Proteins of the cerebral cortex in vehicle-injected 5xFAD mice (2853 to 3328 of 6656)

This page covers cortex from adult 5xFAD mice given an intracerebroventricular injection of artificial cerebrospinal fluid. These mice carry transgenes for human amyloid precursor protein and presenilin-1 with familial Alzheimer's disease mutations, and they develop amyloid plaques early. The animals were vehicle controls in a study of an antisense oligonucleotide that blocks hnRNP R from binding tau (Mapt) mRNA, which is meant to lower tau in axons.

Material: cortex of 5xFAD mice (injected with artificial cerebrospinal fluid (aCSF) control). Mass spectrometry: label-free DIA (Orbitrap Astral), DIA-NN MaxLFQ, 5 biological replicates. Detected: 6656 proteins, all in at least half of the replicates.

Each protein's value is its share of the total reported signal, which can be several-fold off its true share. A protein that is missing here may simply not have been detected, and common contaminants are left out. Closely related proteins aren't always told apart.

Rank	Gene	Accession	Amount (ppm)	Detected in
2853	Ctnnd2	O35927	24	5/5
2854	Uros	P51163	24	5/5
2855	Ugdh	O70475	24	5/5
2856	Susd2	Q9DBX3	24	5/5
2857	Ccdc6	D3YZP9	24	5/5
2858	Ccdc51	Q3URS9	24	5/5
2859	Foxk2	Q3UCQ1	24	5/5
2860	Cpne3	Q8BT60	24	5/5
2861	Lpar1	P61793	24	5/5
2862	Slc35b4	Q8CIA5	24	5/5
2863	Bnip3l	Q9Z2F7	24	5/5
2864	Coq8a	Q60936	24	5/5
2865	Agt	P11859	24	5/5
2866	Dym	Q8CHY3	24	5/5
2867	Ptar1	A0A494B9V8	24	5/5
2868	Kcnd2	Q9Z0V2	24	5/5
2869	Yipf5	Q9EQQ2	24	5/5
2870	Ecsit	Q9QZH6	24	5/5
2871	Grm1	P97772	24	5/5
2872	Tmub1	Q9JMG3	24	5/5
2873	Plxnc1	Q9QZC2	24	5/5
2874	Nucks1	Q80XU3	24	5/5
2875	Gbe1	Q9D6Y9	24	5/5
2876	Xirp2	Q4U4S6	24	5/5
2877	Syt11	Q9R0N3	24	5/5
2878	Hacd2	Q9D3B1	24	5/5
2879	Gng12	Q9DAS9	24	5/5
2880	Naa25	Q8BWZ3	24	5/5
2881	Hdhd5	Q91WM2	24	5/5
2882	Gtf2b	P62915	24	5/5
2883	Dcun1d4	Q8CCA0	24	5/5
2884	Washc5	Q8C2E7	24	5/5
2885	Pfdn5	Q9WU28	24	5/5
2886	Pip4p2	Q9CZX7	24	5/5
2887	Rbm12	Q8R4X3	24	5/5
2888	Tbc1d17	Q8BYH7	24	5/5
2889	Zwint	Q9CQU5	24	5/5
2890	Cacng2	O88602	23	5/5
2891	Arhgef12	Q8R4H2	23	5/5
2892	Grk6	O70293	23	5/5
2893	Inpp5a	Q7TNC9	23	5/5
2894	Rab11fip5	Q8R361	23	5/5
2895	Dbn1	Q9QXS6	23	5/5
2896	Abcd2	Q61285	23	5/5
2897	Fut11	Q8BHC9	23	5/5
2898	Ntrk3	Q6VNS1	23	5/5
2899	Prkce	P16054	23	5/5
2900	Rcsd1	Q3UZA1	23	5/5
2901	Eif6	O55135	23	5/5
2902	S100a4	P07091	23	5/5
2903	Il18	P70380	23	5/5
2904	Mxra7	Q9CZH7	23	4/5
2905	Srp68	Q8BMA6	23	5/5
2906	Rab30	Q923S9	23	5/5
2907	Nudcd2	Q9CQ48	23	5/5
2908	Trhde	Q8K093	23	5/5
2909	Manba	Q8K2I4	23	5/5
2910	Gabra2	P26048	23	5/5
2911	Timm10b	Q9WV96	23	5/5
2912	Gstm2	P15626	23	5/5
2913	Bet1l	O35153	23	5/5
2914	Srpra	Q9DBG7	23	5/5
2915	Dusp23	Q6NT99	23	5/5
2916	Igbp1	Q61249	23	5/5
2917	Tle5	P63002	23	5/5
2918	Fbxo42	Q6PDJ6	23	5/5
2919	Iars1	Q8BU30	23	5/5
2920	Ptgfrn	Q9WV91	23	5/5
2921	Slc2a8	Q9JIF3	23	5/5
2922	Trappc4	Q9ES56	23	5/5
2923	Lyrm9	Q3UN90	23	5/5
2924	Cttnbp2	B9EJA2	23	5/5
2925	Thada	A8C756	23	5/5
2926	Lancl3	Q8CD19	23	5/5
2927	Cmtm5	Q9D6G9	23	5/5
2928	Flna	Q8BTM8	23	5/5
2929	Il1rap	Q61730	23	5/5
2930	Serpina1d	Q00897	23	5/5
2931	Hdac4	Q6NZM9	23	5/5
2932	Gstt1	Q64471	23	5/5
2933	Inpp5d	Q9ES52	23	5/5
2934	Eef1e1	Q9D1M4	23	5/5
2935	Itpr1	P11881	23	5/5
2936	Pcmtd1	P59913	23	5/5
2937	Nrxn3	Q6P9K9	23	5/5
2938	Cyp2s1	Q9DBX6	23	5/5
2939	Cnst	Q8CBC4	23	5/5
2940	Ca7	Q9ERQ8	23	5/5
2941	Mtres1	Q9CQF4	23	5/5
2942	S100a11	P50543	23	5/5
2943	Ipcef1	Q5DU31	23	5/5
2944	Hk3	Q3TRM8	23	5/5
2945	Gria3	Q9Z2W9	23	5/5
2946	Vps11	Q91W86	23	5/5
2947	Fkbp9	Q9Z247	23	5/5
2948	Myl9	Q9CQ19	23	5/5
2949	Fam171b	Q14CH0	23	5/5
2950	Uqcc1	Q9CWU6	23	5/5
2951	Nefh	P19246	23	5/5
2952	Steap3	Q8CI59	22	5/5
2953	Acy3	Q91XE4	22	5/5
2954	Parp3	Q3ULW8	22	5/5
2955	Pdk2	Q9JK42	22	5/5
2956	Commd3	Q63829	22	5/5
2957	Igtp	Q9DCE9	22	5/5
2958	Islr2	Q5RKR3	22	5/5
2959	Prps1	Q9D7G0	22	5/5
2960	Rrp1	P56183	22	5/5
2961	Gpaa1	Q9WTK3	22	5/5
2962	Abcb1a	P21447	22	5/5
2963	Marcksl1	P28667	22	5/5
2964	Arpc1b	Q9WV32	22	5/5
2965	Ttc39b	Q8BYY4	22	5/5
2966	Osbp	Q3B7Z2	22	5/5
2967	Rabepk	Q8VCH5	22	5/5
2968	Snx7	Q9CY18	22	5/5
2969	Ppox	P51175	22	5/5
2970	Ctnna2	Q61301	22	5/5
2971	Antkmt	Q501J2	22	5/5
2972	Pcnp	Q6P8I4	22	5/5
2973	Abhd3	Q91ZH7	22	5/5
2974	Elp6	Q8BK75	22	5/5
2975	Rdh5	O55240	22	5/5
2976	Mblac2	Q8BL86	22	5/5
2977	Iqgap2	Q3UQ44	22	5/5
2978	Fuca1	Q99LJ1	22	5/5
2979	Cdkn2aip	Q8BI72	22	5/5
2980	Tomm5	B1AXP6	22	5/5
2981	Dek	Q7TNV0	22	5/5
2982	Usp19	Q3UJD6	22	5/5
2983	Fam171a2	A2A699	22	5/5
2984	Cntfr	O88507	22	5/5
2985	Rab28	Q99KL7	22	5/5
2986	Ankrd29	A0A3Q4EGJ3	22	5/5
2987	Arid1a	A2BH40	22	5/5
2988	Galk2	Q68FH4	22	5/5
2989	RTRAF	Q9CQE8	22	5/5
2990	Septin4	P28661	22	5/5
2991	Ggact	Q923B0	22	5/5
2992	Vps28	Q9D1C8	22	5/5
2993	Soat1	Q61263	22	5/5
2994	Anln	Q8K298	22	5/5
2995	Dnpep	Q9Z2W0	22	5/5
2996	Kif1a	P33173	22	5/5
2997	Derpc	P0CG14	22	5/5
2998	Dus2	Q9D7B1	22	5/5
2999	Plekha1	Q8BUL6	22	5/5
3000	Fcgr3	P08508	22	5/5
3001	Pip4k2b	Q80XI4	22	5/5
3002	Ggt1	Q60928	22	5/5
3003	Kidins220	A0A1Y7VMH7	21	5/5
3004	Reps1	O54916	21	5/5
3005	Elfn2	Q68FM6	21	5/5
3006	Stim1	P70302	21	5/5
3007	Glmn	Q8BZM1	21	5/5
3008	Gpcpd1	Q8C0L9	21	5/5
3009	Dync1i1	O88485	21	5/5
3010	Spcs3	Q6ZWQ7	21	5/5
3011	Tbc1d10a	P58802	21	5/5
3012	Nr3c1	P06537	21	5/5
3013	Prr12	E9PYL2	21	5/5
3014	Cog5	Q8C0L8	21	5/5
3015	Ufl1	Q8CCJ3	21	5/5
3016	Ugt8	Q64676	21	5/5
3017	Dpy19l1	A6X919	21	5/5
3018	Ogfod1	Q3U0K8	21	5/5
3019	Tpd52l1	O54818	21	5/5
3020	Kng1	O08677	21	5/5
3021	Usp47	Q8BY87	21	5/5
3022	Ppm1b	P36993	21	5/5
3023	Pxk	Q8BX57	21	5/5
3024	Ptprn	Q60673	21	5/5
3025	Kdsr	Q6GV12	21	5/5
3026	Scly	Q9JLI6	21	5/5
3027	Ccnyl1	D3YUJ3	21	5/5
3028	Echdc2	Q3TLP5	21	5/5
3029	Tmco1	Q921L3	21	5/5
3030	Fuom	Q8R2K1	21	5/5
3031	Slc35a2	Q9R0M8	21	5/5
3032	Bag1	Q60739	21	5/5
3033	Farsa	Q8C0C7	21	5/5
3034	Tspan7	Q62283	21	5/5
3035	Naglu	O88325	21	5/5
3036	Bid	P70444	21	5/5
3037	Slc9a1	Q61165	21	5/5
3038	Surf1	P09925	21	5/5
3039	Vps35l	Q8BWQ6	21	5/5
3040	Rfk	Q8CFV9	21	5/5
3041	Shank3	Q4ACU6	21	5/5
3042	Man2a2	Q8BRK9	21	5/5
3043	Anks1b	Q8BIZ1	21	5/5
3044	Gpat4	Q8K2C8	21	5/5
3045	Dagla	Q6WQJ1	21	5/5
3046	Iqgap1	Q9JKF1	21	5/5
3047	Ccdc91	Q9D8L5	21	5/5
3048	Kcnma1	Q08460	21	5/5
3049	Blvrb	Q923D2	21	5/5
3050	Uqcc2	Q9CQY6	21	5/5
3051	Trappc6b	Q9D289	21	5/5
3052	Armh3	Q6PD19	21	5/5
3053	Tubgcp2	Q921G8	21	5/5
3054	Vasp	P70460	21	5/5
3055	Hemk2	Q6SKR2	21	5/5
3056	Lpcat2	Q8BYI6	21	5/5
3057	Ipo13	Q8K0C1	21	5/5
3058	Lrrtm2	Q8BGA3	21	5/5
3059	Rdh13	Q8CEE7	21	5/5
3060	Magi2	Q9WVQ1	21	5/5
3061	Chd1	P40201	21	5/5
3062	Psmg1	Q9JK23	21	5/5
3063	Kdm1a	Q6ZQ88	21	5/5
3064	Rbm24/Rbm38	D3Z4I3	21	5/5
3065	Brd4	Q9ESU6	21	5/5
3066	Sh2b1	Q91ZM2	20	5/5
3067	Scg5	P12961	20	5/5
3068	Kcnc1	P15388	20	5/5
3069	Entpd5	Q9WUZ9	20	5/5
3070	Prkaca	P05132	20	5/5
3071	Plch2	A2AP18	20	5/5
3072	Clcn6	O35454	20	5/5
3073	Ankrd34a	B2RW11	20	5/5
3074	Cpne4	Q8BLR2	20	5/5
3075	Rnf170	Q8CBG9	20	5/5
3076	Sf3b1	Q99NB9	20	5/5
3077	Pigg	D3Z3Y1	20	5/5
3078	Golm1	Q91XA2	20	5/5
3079	Rmdn1	Q9DCV4	20	5/5
3080	Gbf1	Q6DFZ1	20	5/5
3081	Cyth1	Q9QX11	20	5/5
3082	Hace1	Q3U0D9	20	5/5
3083	Timmdc1	Q8BUY5	20	5/5
3084	Arfgap2	Q99K28	20	5/5
3085	Hbs1l	Q69ZS7	20	3/5
3086	Stoml2	Q99JB2	20	5/5
3087	Smpd4	Q6ZPR5	20	5/5
3088	Fuca2	Q99KR8	20	5/5
3089	Golph3l	Q8R088	20	5/5
3090	Ankrd46	Q8BTZ5	20	5/5
3091	Aldh1l2	Q8K009	20	5/5
3092	Lars2	Q8VDC0	20	5/5
3093	Ifitm3	Q9CQW9	20	5/5
3094	Stard5	Q9EPQ7	20	5/5
3095	Ppcs	Q8VDG5	20	5/5
3096	Smarcd1	Q61466	20	5/5
3097	Cbarp	Q66L44	20	5/5
3098	Csnk1a1	Q8BK63	20	5/5
3099	Pggt1b	Q8BUY9	20	5/5
3100	Dock4	P59764	20	5/5
3101	Ssu72	Q9CY97	20	5/5
3102	Arhgef9	Q3UTH8	20	5/5
3103	Bcap29	Q61334	20	5/5
3104	Rps20	P60867	20	5/5
3105	Nasp	Q99MD9	20	5/5
3106	Emd	O08579	20	5/5
3107	Eef1akmt2	Q9D853	20	5/5
3108	Bcl7a	Q9CXE2	20	5/5
3109	Slirp	Q9D8T7	20	5/5
3110	Bcs1l	Q9CZP5	20	5/5
3111	Ntmt1	Q8R2U4	20	5/5
3112	Kcnd3	Q9Z0V1	20	5/5
3113	Copa	Q8CIE6	20	5/5
3114	Spg7	Q3ULF4	20	5/5
3115	Abcb9	Q9JJ59	20	5/5
3116	Atpaf2	Q91YY4	20	5/5
3117	Lsp1	P19973	20	5/5
3118	Hmgcs2	P54869	20	5/5
3119	Vwa8	Q8CC88	20	5/5
3120	Ddr1	Q03146	20	5/5
3121	Ptpn1	P35821	20	5/5
3122	Fcho2	Q3UQN2	20	5/5
3123	Lztfl1	Q9JHQ5	20	5/5
3124	Trio	Q0KL02	20	5/5
3125	Rnaset2a/Rnaset2b	C0HKG5	20	5/5
3126	Stard3nl	Q9DCI3	20	5/5
3127	Mzt1	Q8BUR9	20	5/5
3128	Sdk2	Q6V4S5	20	5/5
3129	Cpq	Q9WVJ3	20	5/5
3130	Trip12	G5E870	20	5/5
3131	Gbp5	Q8CFB4	20	5/5
3132	Ssbp1	Q9CYR0	20	5/5
3133	Sympk	Q80X82	20	5/5
3134	Sirt5	Q8K2C6	20	5/5
3135	Pcdh10	E9PX28	20	5/5
3136	Nup153	E9Q3G8	20	5/5
3137	Smim8	Q9CQQ0	20	5/5
3138	Mtmr2	Q9Z2D1	20	5/5
3139	Pgbd5	D3YZI9	20	5/5
3140	Slc25a15	Q9WVD5	20	5/5
3141	Bad	Q61337	20	5/5
3142	Ubxn7	Q6P5G6	20	5/5
3143	Coro1c	Q9WUM4	20	5/5
3144	Rfc4	Q99J62	20	5/5
3145	Rigi	Q6Q899	20	5/5
3146	Lmcd1	Q8VEE1	20	5/5
3147	Lhpp	Q9D7I5	19	5/5
3148	Arxes1/Arxes2	C0HK79	19	5/5
3149	Tmem135	Q9CYV5	19	5/5
3150	Clptm1l	Q8BXA5	19	5/5
3151	Pisd	Q8BSF4	19	5/5
3152	Pofut2	Q8VHI3	19	5/5
3153	Rad23a	P54726	19	5/5
3154	Smim20	D3Z7Q2	19	5/5
3155	P2ry12	Q9CPV9	19	5/5
3156	Thoc2	B1AZI6	19	5/5
3157	Xylb	Q3TNA1	19	5/5
3158	Sel1l	Q9Z2G6	19	5/5
3159	Plek	Q9JHK5	19	5/5
3160	Dohh	Q99LN9	19	5/5
3161	Ube2r2	Q6ZWZ2	19	5/5
3162	Eif3e	P60229	19	5/5
3163	Gcat	O88986	19	5/5
3164	Anks1a	P59672	19	5/5
3165	Mfsd10	Q9D2V8	19	5/5
3166	Lmf1	Q3U3R4	19	5/5
3167	B3gat3	P58158	19	5/5
3168	Zw10	O54692	19	5/5
3169	Gprc5b	Q923Z0	19	5/5
3170	Nectin4	Q8R007	19	5/5
3171	Ak5	Q920P5	19	5/5
3172	Cnot1	Q6ZQ08	19	5/5
3173	Cpox	P36552	19	5/5
3174	Mrpl1	Q99N96	19	5/5
3175	Cemip2	Q5FWI3	19	5/5
3176	Rps6ka1	P18653	19	5/5
3177	Tmem230	Q8CIB6	19	5/5
3178	Chmp3	Q9CQ10	19	5/5
3179	Arpin	Q9D0A3	19	5/5
3180	Ralbp1	Q62172	19	5/5
3181	Drg2	Q9QXB9	19	5/5
3182	Blnk	Q9QUN3	19	5/5
3183	Nherf2	Q9JHL1	19	5/5
3184	Tspan6	O70401	19	5/5
3185	Nbas	E9Q411	19	5/5
3186	Adam15	O88839	19	5/5
3187	Ifi47	Q61635	19	5/5
3188	Nup58	Q8R332	19	5/5
3189	Ptk7	Q8BKG3	19	5/5
3190	Ruvbl2	Q9WTM5	19	5/5
3191	Hnrnpa1	P49312	19	5/5
3192	Pigs	Q6PD26	19	5/5
3193	Ephb3	P54754	19	5/5
3194	Shank1	D3YZU1	19	5/5
3195	Dnajb2	Q9QYI5	19	5/5
3196	Metap1	Q8BP48	19	5/5
3197	Apip	Q9WVQ5	19	5/5
3198	Eif2s1	Q6ZWX6	19	5/5
3199	Tor1a	Q9ER39	19	5/5
3200	Nck1	Q99M51	19	5/5
3201	Lss	Q8BLN5	19	5/5
3202	Stxbp5l	Q5DQR4	19	5/5
3203	Hdac2	P70288	19	5/5
3204	Phyhd1	Q9DB26	19	5/5
3205	Mrpl34	Q99N91	19	5/5
3206	Papola	Q61183	19	5/5
3207	Tmem245	B1AZA5	19	5/5
3208	Cd180	Q62192	19	5/5
3209	Inppl1	Q6P549	19	5/5
3210	Myo6	Q64331	19	5/5
3211	Zzef1	Q5SSH7	19	5/5
3212	Rpa1	Q8VEE4	19	5/5
3213	Nbea	Q9EPN1	19	5/5
3214	Dgkd	E9PUQ8	19	5/5
3215	Dop1a	Q8BL99	19	5/5
3216	Cntn6	Q9JMB8	19	5/5
3217	Pgam5	Q8BX10	19	5/5
3218	Magi1	Q6RHR9	19	5/5
3219	Gab1	Q9QYY0	19	5/5
3220	C1qbp	O35658	19	5/5
3221	Ggh	Q9Z0L8	18	5/5
3222	Prcp	Q7TMR0	18	5/5
3223	Fmo1	P50285	18	5/5
3224	Tmem223	Q9CQE2	18	5/5
3225	Eif2a	Q8BJW6	18	5/5
3226	Rpl8	P62918	18	5/5
3227	Bcl2l2	P70345	18	5/5
3228	Psme3ip1	Q91WE2	18	5/5
3229	Nudt21	Q9CQF3	18	5/5
3230	Brinp1	Q920P3	18	5/5
3231	Armc6	Q8BNU0	18	5/5
3232	Brsk2	Q69Z98	18	5/5
3233	Bnip3	O55003	18	5/5
3234	Pcdhb14	Q6PB90	18	5/5
3235	Get1	Q8K0D7	18	5/5
3236	Bag3	Q9JLV1	18	5/5
3237	Eya3	P97480	18	5/5
3238	Mblac1	Q8BWY4	18	5/5
3239	Csdc2	Q91YQ3	18	5/5
3240	Ptprs	B0V2N1	18	5/5
3241	Adpgk	Q8VDL4	18	5/5
3242	Npepl1	Q6NSR8	18	5/5
3243	Rps16	P14131	18	5/5
3244	Cdk5r2	O35926	18	5/5
3245	Amfr	Q9R049	18	5/5
3246	Rbbp7	Q60973	18	5/5
3247	Cldn10	Q9Z0S6	18	5/5
3248	Armcx3	Q8BHS6	18	5/5
3249	Rab3ip	Q68EF0	18	5/5
3250	Csmd1	Q923L3	18	5/5
3251	Sypl1	O09117	18	5/5
3252	Fhit	O89106	18	5/5
3253	Pcdhgc5	Q91XW9	18	5/5
3254	Bptf	A2A654	18	4/5
3255	Pml	Q60953	18	5/5
3256	Ano10	Q8BH79	18	5/5
3257	Saal1	Q9D2C2	18	5/5
3258	Usp10	P52479	18	5/5
3259	Nrm	Q8VC65	18	5/5
3260	Zdhhc20	Q5Y5T1	18	5/5
3261	Spag9	Q58A65	18	5/5
3262	Dennd10	Q9D8N2	18	5/5
3263	Tusc3	Q8BTV1	18	5/5
3264	Map2k7	Q8CE90	18	5/5
3265	Rundc3a	O08576	18	5/5
3266	Vps45	P97390	18	5/5
3267	Snrpe	P62305	18	5/5
3268	Polr2j	O08740	18	5/5
3269	Atp2c1	Q80XR2	18	5/5
3270	Syt7	Q9R0N7	18	5/5
3271	Cfap418	Q3UJP5	18	5/5
3272	Vps9d1	Q8C190	18	5/5
3273	Gbp3	Q61107	18	5/5
3274	Ubr1	O70481	18	5/5
3275	Exog	Q8C163	18	5/5
3276	Mapda	Q80SY6	18	5/5
3277	Entpd3	Q8BFW6	18	5/5
3278	Mrtfb	P59759	18	5/5
3279	Emc2	Q9CRD2	18	5/5
3280	Ly6h	Q9WUC3	18	5/5
3281	Rabgef1	Q9JM13	18	5/5
3282	Dmxl2	Q8BPN8	18	5/5
3283	B4gat1	Q8BWP8	18	5/5
3284	Zer1	Q80ZJ6	18	5/5
3285	Il16	O54824	18	5/5
3286	Cmc1	Q9CPZ8	18	5/5
3287	Tmed8	Q3UHI4	18	5/5
3288	Coq8b	Q566J8	18	5/5
3289	Ipo11	Q8K2V6	18	5/5
3290	Slc7a11	Q9WTR6	18	5/5
3291	Scfd2	Q8BTY8	18	5/5
3292	Tmsb4x	P20065	18	5/5
3293	Chil3	O35744	18	5/5
3294	Myd88	P22366	18	5/5
3295	Inmt	P40936	18	5/5
3296	Nlrx1	Q3TL44	18	5/5
3297	Os9	Q8K2C7	18	5/5
3298	Snx15	Q91WE1	18	5/5
3299	Galt	Q03249	18	5/5
3300	Lrrtm1	Q8K377	18	5/5
3301	Hdac11	Q91WA3	18	5/5
3302	Mfsd4a	Q6PDC8	18	5/5
3303	Pycr2	Q922Q4	18	5/5
3304	Cstf3	Q99LI7	18	5/5
3305	Fhip1b	Q3U2I3	18	5/5
3306	Clmn	Q8C5W0	18	5/5
3307	Ctnnb1	Q02248	18	5/5
3308	Hmbs	P22907	18	5/5
3309	Efl1	Q8C0D5	18	5/5
3310	Pakap	O54931	18	5/5
3311	Cln6	Q3U466	18	5/5
3312	Strn3	Q9ERG2	17	5/5
3313	Dgat1	Q9Z2A7	17	5/5
3314	Dnajc15	Q78YY6	17	5/5
3315	Galc	P54818	17	5/5
3316	Cox20	Q9D7J4	17	5/5
3317	Abcc8	B2RUS7	17	5/5
3318	Enpep	P16406	17	5/5
3319	Stard7	Q8R1R3	17	5/5
3320	Zyx	Q62523	17	5/5
3321	Gfap	P03995	17	5/5
3322	Akt3	Q9WUA6	17	5/5
3323	Etf1	Q8BWY3	17	5/5
3324	Rhof	Q8BYP3	17	5/5
3325	Hnrnpl	Q8R081	17	5/5
3326	Slc16a2	O70324	17	5/5
3327	Cntnap4	Q99P47	17	5/5
3328	Esyt1	Q3U7R1	17	5/5